RPA34 DNA-directed RNA polymerase I subunit RPA34, Saccharomyces cerevisiae

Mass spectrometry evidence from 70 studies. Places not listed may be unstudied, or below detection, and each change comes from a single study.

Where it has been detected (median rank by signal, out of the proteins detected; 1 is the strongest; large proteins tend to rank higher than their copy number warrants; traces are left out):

• cultured cells — #1100 of 3400 (60 studies, middle half 880 to 1400)
• colonies — #980 of 2500 (1 study)

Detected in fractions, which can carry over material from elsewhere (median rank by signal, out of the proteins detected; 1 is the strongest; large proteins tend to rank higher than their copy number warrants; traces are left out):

• cultured cells, 24,000 g pellet — #210 of 3400 (1 study)
• cultured cells, 78,000 g pellet — #200 of 2800 (1 study)
• cultured cells, 12,000 g pellet — #250 of 3600 (1 study)
• cultured cells, chromatin — #400 of 4300 (2 studies, 290 to 510)
• cultured cells, 6,000 g pellet — #390 of 4000 (1 study)
• cultured cells, nucleus — #370 of 3300 (1 study)
• cultured cells, pellet fraction (high molecular weight complexes) — #190 of 830 (1 study)
• cultured cells, ER membranes, Rtn1 immunoisolation — #320 of 1600 (1 study)
• cultured cells, crude membranes — #580 of 3500 (1 study)
• cultured cells, cytosol — #540 of 2600 (1 study)
• cultured cells, 1,000 g pellet — #740 of 3900 (1 study)
• cultured cells, mitochondria — #800 of 3500 (2 studies, 760 to 840)
• cultured cells, 3,000 g pellet — #890 of 3900 (1 study)
• cultured cells, insoluble fraction — #840 of 3000 (2 studies, 770 to 910)

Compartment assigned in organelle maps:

• nucleus — yeast cells

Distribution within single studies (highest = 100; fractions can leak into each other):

• fractions of cultured cells: ER membranes, Rtn1 immunoisolation 100, crude membranes 33, whole 20, carbonate-washed membranes 13
• fractions of cultured cells: 78,000 g pellet 100, 24,000 g pellet 81, 12,000 g pellet 71, 6,000 g pellet 49, down to 3,000 g pellet 21

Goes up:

• psr1 psr2 double deletion vs wild type — Saccharomyces cerevisiae P1 strain colonies grown 4 days on GMA medium — 1.6-fold (n=3)
• 2 h recovery vs YPE growth, wild type — Saccharomyces cerevisiae cells — 1.6-fold (n=3)

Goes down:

• tunicamycin (4 h) vs untreated — wild-type Saccharomyces cerevisiae cells grown in SCD medium — 1.9-fold (n=4)
• Zeocin vs untreated, in wild-type cells — chromatin fraction of alpha-factor G1-arrested Saccharomyces cerevisiae cells — 3-fold (n=3)
• 42 °C for 60 min vs 25 °C, Hsf1-depleted Msn2/4-deleted cells — Saccharomyces cerevisiae cells — 3.6-fold (n=3)
• 37 °C for 60 min vs 25 °C, Hsf1-depleted Msn2/4-deleted cells — Saccharomyces cerevisiae cells — 2.1-fold (n=3)
• Hsf1 depletion with Msn2/Msn4 deletion vs wild type, at 37 °C for 60 min — Saccharomyces cerevisiae cells — 2.3-fold (n=3)
• 42 °C for 30 min vs 25 °C, Hsf1-depleted Msn2/4-deleted cells — Saccharomyces cerevisiae anchor-away strain cells — 1.9-fold (n=3)
• desiccated and rehydrated soluble fraction vs total lysate — clarified lysate of Saccharomyces cerevisiae BY4742 cells from log-phase culture — 1.8-fold (n=3)
• 2 ug/ml tunicamycin (3 h) vs untreated — whole-cell homogenate of Saccharomyces cerevisiae (strain SSY122) cells grown in SCD medium — 1.6-fold (n=3)
• oleate vs glucose as carbon source — whole cells of Saccharomyces cerevisiae strain BY4741 — 1.7-fold (n=4)

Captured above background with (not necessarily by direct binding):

• Dhh1-TAP pull-down vs total extract — TAP-tag purifications from Saccharomyces cerevisiae cells vs total protein extract of Saccharomyces cerevisiae cells — 9.2-fold (n=3)
• Pat1-TAP pull-down vs total extract — TAP-tag purifications from Saccharomyces cerevisiae cells vs total protein extract of Saccharomyces cerevisiae cells — 6.5-fold (n=3)
• His-Hsc82 pull-down vs untagged strain pull-down — cobalt-affinity pull-downs from UV-irradiated Saccharomyces cerevisiae W303 cells — quantified only in His-Hsc82 WT (n=3)
• His-Hsp90-Bpa pull-down vs untagged strain pull-down — cobalt-affinity pull-downs from UV-irradiated Saccharomyces cerevisiae W303 cells — quantified only in Hsp90-Bpa (n=3)

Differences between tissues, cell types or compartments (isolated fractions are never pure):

• pellet vs supernatant fraction, unstressed — high-speed sedimentation fractions of cross-linked lysate of Saccharomyces cerevisiae cells expressing Myc-tagged Tpk3 — quantified only in pellet unstressed (n=3)

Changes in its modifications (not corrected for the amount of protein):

• S60 phosphorylation (P47006): rapamycin for 1 h vs untreated, in npr1 deletion cells — Saccharomyces cerevisiae cells grown in synthetic dextrose complete medium — 1.9-fold lower (n=3)